== V-type proton ATPase subunit G 1 (ATP6V1G1), Canis lupus ==

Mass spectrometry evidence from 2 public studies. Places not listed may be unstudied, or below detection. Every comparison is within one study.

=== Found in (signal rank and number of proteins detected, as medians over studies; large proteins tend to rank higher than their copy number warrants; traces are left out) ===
  cerebrospinal fluid  #460 of 1000 (1 study)
  endothelial colony-forming cells  #1700 of 7200 (1 study)

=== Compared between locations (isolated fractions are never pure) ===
  SEC fraction 3 vs SEC fraction 4 — pooled cerebrospinal fluid from dogs — 9.9x higher (n=3)
  SEC fraction 3 vs SEC fraction 5 — pooled cerebrospinal fluid from dogs — quantified only in SEC fraction 3 (n=3)